# Importin N-terminal domain-containing protein (CTHT_0036850) in Chaetomium thermophilum [G0S7M4]

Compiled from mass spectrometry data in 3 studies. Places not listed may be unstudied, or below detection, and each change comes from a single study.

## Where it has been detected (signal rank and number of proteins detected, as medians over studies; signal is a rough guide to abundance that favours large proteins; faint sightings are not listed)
- mycelium [rank 360 of 3700 (1 study)]
- cultured cells [rank 1000 of 5000 (1 study)]

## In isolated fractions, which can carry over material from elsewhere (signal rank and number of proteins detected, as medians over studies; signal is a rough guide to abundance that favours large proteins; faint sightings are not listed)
- cultured cells, high-molecular-weight SEC fractions [rank 330 of 3000 (1 study)]